Serum proteins in interval-trained rats bearing Walker 256 tumours compared with healthy sedentary rats

Rats carrying Walker 256 carcinosarcoma develop severe cachexia and systemic inflammation. Tumour-bearing rats that underwent high-intensity interval treadmill training are compared here with healthy sedentary rats, so any difference reflects both the tumour and the training.

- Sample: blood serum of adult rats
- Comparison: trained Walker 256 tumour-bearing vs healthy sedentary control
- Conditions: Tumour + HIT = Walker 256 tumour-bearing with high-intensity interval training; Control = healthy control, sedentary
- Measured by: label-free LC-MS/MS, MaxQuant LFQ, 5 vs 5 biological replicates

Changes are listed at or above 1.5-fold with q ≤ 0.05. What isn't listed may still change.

Of 116 proteins compared, 21 were higher and 20 lower in “Tumour + HIT” than in “Control”.

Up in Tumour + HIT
Symbol,Protein id,Factor,Same direction in
Kng1l1,P08932,9.8x,5/5
Serpina3n,P09006,7.3x,5/5
Map1,P01048,7.1x,5/5
Cp,P13635,5.7x,5/5
Fn1,P04937,5x,5/5
Itih4,Q5EBC0,4.9x,5/5
Hps5,Q5M878,4.8x,5/5
Itih2,D3ZFH5,4.3x,5/5
Serpina1,P17475,3.9x,5/5
Plg,Q01177,3x,5/5
Crp,P48199,2.6x,5/5
Clu,P05371,2.5x,5/5
C9,Q62930,2.4x,5/5
Hpx,P20059,2.2x,5/5
C5,P08650,2x,5/5
Itih3,Q63416,1.9x,5/5
Apoc1,P19939,1.8x,5/5
C3,M0RBJ7,1.7x,5/5
Cfh,F1M983,1.6x,5/5
Gc,P04276,1.6x,4/5

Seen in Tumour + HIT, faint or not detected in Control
Gene,Accession,Replicates detected
C4bpa,Q63514,5/5

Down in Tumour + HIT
Id,Protein id,Protein name,Factor,Same direction in
Ppbp,Q99ME0,,5.6x,5/5
F13a1,G3V811,Coagulation factor XIII A chain,5x,5/5
Igf1,P08025,Insulin-like growth factor 1,3.6x,5/5
F13b,F6Q1N1,,3.6x,5/5
LOC100365438,F1M663,,3.3x,5/5
AABR07034730.2,M0R936,Ig-like domain-containing protein,3.1x,5/5
Igkvl11,F1LUS1,Immunoglobulin kappa variable like 14,3.1x,5/5
Apoa2,P04638,Apolipoprotein A-II,3x,5/5
D3ZXH4,D3ZXH4,,2.8x,5/5
Igfbp3,P15473,Insulin-like growth factor-binding protein 3,2.6x,5/5
Cfp,B0BNN4,,2.5x,5/5
Sod3,Q08420,Extracellular superoxide dismutase [Cu-Zn],2.3x,5/5
Rbp4,P04916,Retinol-binding protein 4,2.1x,4/4
Apoc3,P06759,Apolipoprotein C-III,2.1x,4/5
M0RA79,M0RA79,,2x,5/5
Mbl2,P08661,Mannose-binding protein C,2x,5/5
Vtn,Q3KR94,Vitronectin,2x,5/5
P01835,P01835,"Ig kappa chain C region, B allele",1.9x,5/5
Apoh,P26644,Beta-2-glycoprotein 1,1.9x,5/5
LOC100912707,F1LZH0,,1.9x,5/5

Acute-phase proteins are raised, including T-kininogens, serine protease inhibitors, ceruloplasmin, serum amyloid A, fibronectin and C-reactive protein, so training did not abolish the inflammatory response to the tumour. IGF-1, IGFBP-3, retinol-binding protein 4 and apolipoprotein A-II are lower.